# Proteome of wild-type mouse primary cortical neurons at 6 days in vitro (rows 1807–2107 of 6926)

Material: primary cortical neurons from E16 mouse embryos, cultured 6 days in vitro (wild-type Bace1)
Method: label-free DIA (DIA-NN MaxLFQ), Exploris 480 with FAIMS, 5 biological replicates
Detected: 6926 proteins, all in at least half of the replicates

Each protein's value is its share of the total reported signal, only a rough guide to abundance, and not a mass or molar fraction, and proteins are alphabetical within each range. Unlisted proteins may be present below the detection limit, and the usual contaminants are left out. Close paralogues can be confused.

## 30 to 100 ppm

| Gene | Protein |
| --- | --- |
| Abcb7 | Iron-sulfur clusters transporter ABCB7, mitochondrial |
| Abr | Active breakpoint cluster region-related protein |
| Acacb/Acaca | Acetyl-CoA carboxylase 2 |
| Acbd3 | Golgi resident protein GCP60 |
| Acsf2 | Medium-chain acyl-CoA ligase ACSF2, mitochondrial |
| Adam10 | Disintegrin and metalloproteinase domain-containing protein 10 |
| Adap1 | ArfGAP with dual PH domains 1 |
| Adrm1 | Proteasomal ubiquitin receptor ADRM1 |
| Ago1 | Protein argonaute-1 |
| Agpat3 | 1-acyl-sn-glycerol-3-phosphate acyltransferase gamma |
| Aldh1l2 | Mitochondrial 10-formyltetrahydrofolate dehydrogenase |
| Ampd2 | AMP deaminase 2 |
| Amz2 | Archaemetzincin-2 |
| Ankfy1 | Rabankyrin-5 |
| Ankmy2 | Ankyrin repeat and MYND domain-containing protein 2 |
| Anp32b | Acidic leucine-rich nuclear phosphoprotein 32 family member B |
| Ap3m1 | AP-3 complex subunit mu-1 |
| Apbb1 | Amyloid beta precursor protein binding family B member 1 |
| Apip | Methylthioribulose-1-phosphate dehydratase |
| Arl2 | ADP-ribosylation factor-like protein 2 |
| Arpin | Arpin |
| Atp6ap1 | V-type proton ATPase subunit S1 |
| Atp6v1g2 | V-type proton ATPase subunit G 2 |
| Atxn2l | Ataxin-2-like protein |
| Bclaf1 | Bcl-2-associated transcription factor 1 |
| Blvra | Biliverdin reductase A |
| Bola1 | BolA-like protein 1 |
| Bpnt2 | Golgi-resident adenosine 3',5'-bisphosphate 3'-phosphatase |
| Bud31 | Protein BUD31 homolog |
| Cad | Multifunctional protein CAD |
| Carm1 | Histone-arginine methyltransferase CARM1 |
| Cbx1 | Chromobox protein homolog 1 |
| Ccdc124 | Coiled-coil domain-containing protein 124 |
| Ccdc6 | Coiled-coil domain-containing protein 6 |
| Ccdc88a | Girdin |
| Cdc123 | Translation initiation factor eIF2 assembly protein |
| Cdc16 | Cell division cycle protein 16 homolog |
| Cdc23 | Cell division cycle protein 23 homolog |
| Celf3 | CUGBP Elav-like family member 3 |
| Cenpv | Centromere protein V |
| Cfap410 | Cilia- and flagella-associated protein 410 |
| Chd8 | Chromodomain-helicase-DNA-binding protein 8 |
| Chmp2b | Charged multivesicular body protein 2b |
| Ciapin1 | Anamorsin |
| Cisd2 | CDGSH iron-sulfur domain-containing protein 2 |
| Cnpy2 | Protein canopy homolog 2 |
| Coa7 | Cytochrome c oxidase assembly factor 7 |
| Coasy | Bifunctional coenzyme A synthase |
| Col1a2 | Collagen alpha-2(I) chain |
| Copg2 | Coatomer subunit gamma-2 |
| Cops7a | COP9 signalosome complex subunit 7a |
| Cpsf6 | Cleavage and polyadenylation specificity factor subunit 6 |
| Cpsf7 | Cleavage and polyadenylation specificity factor subunit 7 |
| Creld1 | Protein disulfide isomerase Creld1 |
| Crym | Ketimine reductase mu-crystallin |
| Csde1 | Cold shock domain-containing protein E1 |
| Csnk2a2 | Casein kinase II subunit alpha' |
| Cuedc1 | CUE domain-containing protein 1 |
| Cul4b | Cullin-4B |
| Cyfip1 | Cytoplasmic FMR1-interacting protein 1 |
| Czib | CXXC motif containing zinc binding protein |
| Dbt | Lipoamide acyltransferase component of branched-chain alpha-keto acid dehydrogenase complex, mitochondrial |
| Dclk2 | Serine/threonine-protein kinase DCLK2 |
| Dcps | m7GpppX diphosphatase |
| Ddx42 | ATP-dependent RNA helicase DDX42 |
| Decr1 | 2,4-dienoyl-CoA reductase [(3E)-enoyl-CoA-producing], mitochondrial |
| Diras2 | GTP-binding protein Di-Ras2 |
| Dmtn | Dematin |
| Dpm1 | Dolichol-phosphate mannosyltransferase subunit 1 |
| Dpm3 | Dolichol-phosphate mannosyltransferase subunit 3 |
| Dpp6 | A-type potassium channel modulatory protein DPP6 |
| Dut | Deoxyuridine 5'-triphosphate nucleotidohydrolase |
| Edc4 | Enhancer of mRNA-decapping protein 4 |
| Ei24 | Etoposide-induced protein 2.4 |
| Eif2b5 | Translation initiation factor eIF2B subunit epsilon |
| Eif6 | Eukaryotic translation initiation factor 6 |
| Elavl4 | ELAV-like protein 4 |
| Emc10 | ER membrane protein complex subunit 10 |
| Eml1 | Echinoderm microtubule-associated protein-like 1 |
| Epb41l2 | Band 4.1-like protein 2 |
| Ethe1 | Persulfide dioxygenase ETHE1, mitochondrial |
| Exoc2 | Exocyst complex component 2 |
| Exog | Nuclease EXOG, mitochondrial |
| Fam117b | Protein FAM117B |
| Fam169a | Soluble lamin-associated protein of 75 kDa |
| Fbll1 | RNA 2'-O-methyltransferase FBLL1 |
| Fermt2 | Fermitin family homolog 2 |
| Fnbp1l | Formin-binding protein 1-like |
| Fnta | Protein farnesyltransferase/geranylgeranyltransferase type-1 subunit alpha |
| Fxr2 | RNA-binding protein FXR2 |
| Fyn | Tyrosine-protein kinase Fyn |
| Gaa | Lysosomal alpha-glucosidase |
| Gabarapl2 | Gamma-aminobutyric acid receptor-associated protein-like 2 |
| Gas7 | Growth arrest-specific protein 7 |
| Gatd3 | Glutamine amidotransferase-like class 1 domain-containing protein 3, mitochondrial |
| Gclc | Glutamate--cysteine ligase catalytic subunit |
| Gda | Guanine deaminase |
| Get1 | Guided entry of tail-anchored proteins factor 1 |
| Gfap | Glial fibrillary acidic protein |
| Ghitm | Growth hormone-inducible transmembrane protein |
| Glb1 | Beta-galactosidase |
| Gmds | GDP-mannose 4,6 dehydratase |
| Gna13 | Guanine nucleotide-binding protein subunit alpha-13 |
| Gnb4/Gnb2 | Guanine nucleotide-binding protein subunit beta-4 |
| Gorasp2 | Golgi reassembly-stacking protein 2 |
| Gsk3a | Glycogen synthase kinase-3 alpha |
| Hdac6 | Protein deacetylase HDAC6 |
| Hectd4 | HECT domain E3 ubiquitin protein ligase 4 |
| Hibadh | 3-hydroxyisobutyrate dehydrogenase, mitochondrial |
| Hip1 | Huntingtin-interacting protein 1 |
| Hpcal4 | Hippocalcin-like protein 4 |
| Hspa12a | Heat shock 70 kDa protein 12A |
| Hspa13 | Heat shock 70 kDa protein 13 |
| Hspa1l | Heat shock 70 kDa protein 1-like |
| Hspbp1 | Hsp70-binding protein 1 |
| Igbp1 | Immunoglobulin-binding protein 1 |
| Igf2r | Cation-independent mannose-6-phosphate receptor |
| Igsf3 | Immunoglobulin superfamily member 3 |
| Igsf8 | Immunoglobulin superfamily member 8 |
| Inpp4a | Inositol polyphosphate-4-phosphatase type I A |
| Itga6 | Integrin alpha-6 |
| Itpk1 | Inositol-tetrakisphosphate 1-kinase |
| Itpr1 | Inositol 1,4,5-trisphosphate-gated calcium channel ITPR1 |
| Ivns1abp | Influenza virus NS1A-binding protein homolog |
| Jpt2 | Jupiter microtubule associated homolog 2 |
| Kifap3 | Kinesin-associated protein 3 |
| Kmt2a | Histone-lysine N-methyltransferase 2A |
| Kpna1 | Importin subunit alpha-5 |
| Kras | GTPase KRas |
| Lap3 | Cytosol aminopeptidase |
| Lgals1 | Galectin-1 |
| Lgmn | Legumain |
| Limch1 | LIM and calponin homology domains-containing protein 1 |
| Lnpep | Leucyl-cystinyl aminopeptidase |
| Lonp1 | Lon protease homolog, mitochondrial |
| Lsm14a | Protein LSM14 homolog A |
| Lss | Lanosterol synthase |
| Luc7l3 | Luc7-like protein 3 |
| Mapk10/Mapk8/Mapk9 | Mitogen-activated protein kinase 10 |
| Mccc2 | Methylcrotonoyl-CoA carboxylase beta chain, mitochondrial |
| Mcm4 | DNA replication licensing factor MCM4 |
| Mecp2 | Methyl-CpG-binding protein 2 |
| Metap1 | Methionine aminopeptidase 1 |
| Micos13 | MICOS complex subunit MIC13 |
| Mras | Ras-related protein M-Ras |
| Mrpl45 | Large ribosomal subunit protein mL45 |
| Mrps27 | Small ribosomal subunit protein mS27 |
| Mrto4 | mRNA turnover protein 4 homolog |
| Mta2 | Metastasis-associated protein MTA2 |
| Mtarc2 | Mitochondrial amidoxime reducing component 2 |
| Mtr | Methionine synthase |
| Mtx1 | Metaxin-1 |
| Nadk2 | NAD kinase 2, mitochondrial |
| Naxd | ATP-dependent (S)-NAD(P)H-hydrate dehydratase |
| Naxe | NAD(P)H-hydrate epimerase |
| Ndufa3 | NADH dehydrogenase [ubiquinone] 1 alpha subcomplex subunit 3 |
| Ndufa8 | NADH dehydrogenase [ubiquinone] 1 alpha subcomplex subunit 8 |
| Ndufaf2 | NADH dehydrogenase [ubiquinone] 1 alpha subcomplex assembly factor 2 |
| Ndufs4 | NADH dehydrogenase [ubiquinone] iron-sulfur protein 4, mitochondrial |
| Necap1 | Adaptin ear-binding coat-associated protein 1 |
| Nfix | Nuclear factor 1 X-type |
| Nop56 | Nucleolar protein 56 |
| Nrcam | Neuronal cell adhesion molecule |
| Nucks1 | Nuclear ubiquitous casein and cyclin-dependent kinase substrate 1 |
| Nudt2 | Bis(5'-nucleosyl)-tetraphosphatase [asymmetrical] |
| Nudt3 | Diphosphoinositol polyphosphate phosphohydrolase 1 |
| Nudt4 | Diphosphoinositol polyphosphate phosphohydrolase 2 |
| Numbl | Numb-like protein |
| Pacsin1 | Protein kinase C and casein kinase substrate in neurons protein 1 |
| Pak3 | Serine/threonine-protein kinase PAK 3 |
| Panx1 | Pannexin-1 |
| Pcdh1 | Protocadherin 1 |
| Pdcl | Phosducin-like protein |
| Pdcl3 | Phosducin-like protein 3 |
| Pelp1 | Proline-, glutamic acid- and leucine-rich protein 1 |
| Pepd | Xaa-Pro dipeptidase |
| Pex5 | Peroxisomal targeting signal 1 receptor |
| Phactr1 | Phosphatase and actin regulator 1 |
| Pip4k2a | Phosphatidylinositol 5-phosphate 4-kinase type-2 alpha |
| Pip4p2 | Type 2 phosphatidylinositol 4,5-bisphosphate 4-phosphatase |
| Pla2g7 | Platelet-activating factor acetylhydrolase |
| Plpbp | Pyridoxal phosphate homeostasis protein |
| Plxna2 | Plexin-A2 |
| Ppfia2 | Liprin-alpha-2 |
| Ppm1h | Protein phosphatase 1H |
| Ppp1r9a | Protein phosphatase 1, regulatory subunit 9A |
| Ppp6c | Serine/threonine-protein phosphatase 6 catalytic subunit |
| Ppp6r1 | Serine/threonine-protein phosphatase 6 regulatory subunit 1 |
| Prkaa1 | 5'-AMP-activated protein kinase catalytic subunit alpha-1 |
| Prkag2 | 5'-AMP-activated protein kinase subunit gamma-2 |
| Prxl2a | Peroxiredoxin-like 2A |
| Prxl2b | Prostamide/prostaglandin F synthase |
| Psme3ip1 | PSME3-interacting protein |
| Pten | Phosphatidylinositol 3,4,5-trisphosphate 3-phosphatase and dual-specificity protein phosphatase PTEN |
| Ptk7 | Inactive tyrosine-protein kinase 7 |
| Ptrh2 | Peptidyl-tRNA hydrolase 2, mitochondrial |
| Pycr1 | Pyrroline-5-carboxylate reductase 1, mitochondrial |
| Pycr3 | Pyrroline-5-carboxylate reductase 3 |
| Rab12 | Ras-related protein Rab-12 |
| Rab23 | Ras-related protein Rab-23 |
| Rab33a | Ras-related protein Rab-33A |
| Rab9a | Ras-related protein Rab-9A |
| Rabif | Guanine nucleotide exchange factor MSS4 |
| Ralgapb | Ral GTPase-activating protein subunit beta |
| Ralgps2 | Ras-specific guanine nucleotide-releasing factor RalGPS2 |
| Rasa1 | RAS p21 protein activator 1 |
| Rbm4/Rbm4b | RNA-binding protein 4 |
| Rbp1 | Retinol-binding protein 1 |
| Rcc1 | Regulator of chromosome condensation |
| Rcn1 | Reticulocalbin-1 |
| Rcn2 | Reticulocalbin-2 |
| Rdh14 | Retinol dehydrogenase 14 |
| Reep5 | Receptor expression-enhancing protein 5 |
| Relch | RAB11-binding protein RELCH |
| Rnf126 | E3 ubiquitin-protein ligase RNF126 |
| Rogdi | Protein rogdi homolog |
| Rpl18a | Large ribosomal subunit protein eL20 |
| Rpl27 | Large ribosomal subunit protein eL27 |
| Rps6ka5 | Ribosomal protein S6 kinase alpha-5 |
| Rras2 | Ras-related protein R-Ras2 |
| S100a10 | Protein S100-A10 |
| S100a11 | Protein S100-A11 |
| Safb | Scaffold attachment factor B1 |
| Sap18 | Histone deacetylase complex subunit SAP18 |
| Sar1b | Small COPII coat GTPase SAR1B |
| Scg2 | Secretogranin-2 |
| Sdcbp | Syntenin-1 |
| Sdf2 | Stromal cell-derived factor 2 |
| Sec61a2 | Protein transport protein Sec61 subunit alpha isoform 2 |
| Selenot | Thioredoxin reductase-like selenoprotein T |
| Septin6 | Septin-6 |
| Septin8 | Septin-8 |
| Sestd1 | SEC14 domain and spectrin repeat-containing protein 1 |
| Sh3glb2 | Endophilin-B2 |
| Sin3a | Paired amphipathic helix protein Sin3a |
| Sirt2 | NAD-dependent protein deacetylase sirtuin-2 |
| Slc12a2 | Solute carrier family 12 member 2 |
| Slc22a17 | Solute carrier family 22 member 17 |
| Slc25a25 | Mitochondrial adenyl nucleotide antiporter SLC25A25 |
| Slc27a4 | Long-chain fatty acid transport protein 4 |
| Slc39a6 | Zinc transporter ZIP6 |
| Slc39a7 | Zinc transporter SLC39A7 |
| Slc44a2 | Choline transporter-like protein 2 |
| Slc49a4 | Solute carrier family 49 member 4 |
| Slc4a8 | Electroneutral sodium bicarbonate exchanger 1 |
| Smarca5 | SWI/SNF-related matrix-associated actin-dependent regulator of chromatin subfamily A member 5 |
| Smpd3 | Sphingomyelin phosphodiesterase 3 |
| Sms | Spermine synthase |
| Snap29 | Synaptosomal-associated protein 29 |
| Snrpb | Small nuclear ribonucleoprotein-associated protein B |
| Snx1 | Sorting nexin-1 |
| Spock2 | Testican-2 |
| Srcin1 | SRC kinase signaling inhibitor 1 |
| Srp68 | Signal recognition particle subunit SRP68 |
| Srp9 | Signal recognition particle 9 kDa protein |
| Srrm2 | Serine/arginine repetitive matrix protein 2 |
| Srsf9 | Serine/arginine-rich splicing factor 9 |
| Stam2 | Signal transducing adapter molecule 2 |
| Stmn3 | Stathmin-3 |
| Supt16h | FACT complex subunit SPT16 |
| Thoc1 | THO complex subunit 1 |
| Timm23 | Mitochondrial import inner membrane translocase subunit Tim23 |
| Timm29 | Mitochondrial import inner membrane translocase subunit Tim29 |
| Timm50 | Mitochondrial import inner membrane translocase subunit TIM50 |
| Tmem160 | Transmembrane protein 160 |
| Tmem167a | Protein kish-A |
| Tmem59 | Transmembrane protein 59 |
| Tmem94 | Transmembrane protein 94 |
| Tmx4 | Thioredoxin-related transmembrane protein 4 |
| Tpr | Nucleoprotein TPR |
| Trim33 | E3 ubiquitin-protein ligase TRIM33 |
| Trir | Telomerase RNA component interacting RNase |
| Trmt10c | tRNA methyltransferase 10 homolog C |
| Ttc1 | Tetratricopeptide repeat protein 1 |
| Ttc9 | Tetratricopeptide repeat protein 9A |
| Uba3 | NEDD8-activating enzyme E1 catalytic subunit |
| Ube2h | Ubiquitin-conjugating enzyme E2 H |
| Ube2r2 | Ubiquitin-conjugating enzyme E2 R2 |
| Ube4a | Ubiquitin conjugation factor E4 A |
| Ubxn7 | UBX domain-containing protein 7 |
| Ufc1 | Ubiquitin-fold modifier-conjugating enzyme 1 |
| Umps | Uridine 5'-monophosphate synthase |
| Uqcc6 | Ubiquinol-cytochrome c reductase complex assembly factor 6 |
| Usp39 | Ubiquitin carboxyl-terminal hydrolase 39 |
| Usp47 | Ubiquitin carboxyl-terminal hydrolase 47 |
| Usp7 | Ubiquitin carboxyl-terminal hydrolase 7 |
| Vac14 | Protein VAC14 homolog |
| Vcl | Vinculin |
| Vgf | Neurosecretory protein VGF |
| Vps16 | Vacuolar protein sorting-associated protein 16 homolog |
| Vps18 | Vacuolar protein sorting-associated protein 18 homolog |
| Vps36 | Vacuolar protein-sorting-associated protein 36 |
| Vps45 | Vacuolar protein sorting-associated protein 45 |
| Vps51 | Vacuolar protein sorting-associated protein 51 homolog |
| Vps52 | Vacuolar protein sorting-associated protein 52 homolog |
| Vrk1 | Serine/threonine-protein kinase VRK1 |
| Wbp11 | WW domain-binding protein 11 |
| Wdr37 | WD repeat-containing protein 37 |
| Yif1b | Protein YIF1B |
| Zbtb18 | Zinc finger and BTB domain-containing protein 18 |
| Zc3h7b | Zinc finger CCCH type-containing 7B |